## MG O-18:2

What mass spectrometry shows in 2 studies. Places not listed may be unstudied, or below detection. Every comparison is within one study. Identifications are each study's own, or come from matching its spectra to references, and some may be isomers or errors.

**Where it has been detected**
• epididymal adipose tissue (Mus musculus) | 1 study
• cerebral cortex (Mus musculus) | 1 study
• liver (Mus musculus) | 1 study
• skeletal muscle (Mus musculus) | 1 study

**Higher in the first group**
• aged (112 weeks) vs young (8 weeks), in cerebral cortex of male C57BL/6J mice: 3× (n=5)
• aged (112 weeks) vs young (8 weeks), in liver of male C57BL/6J mice: 1.6× (n=5)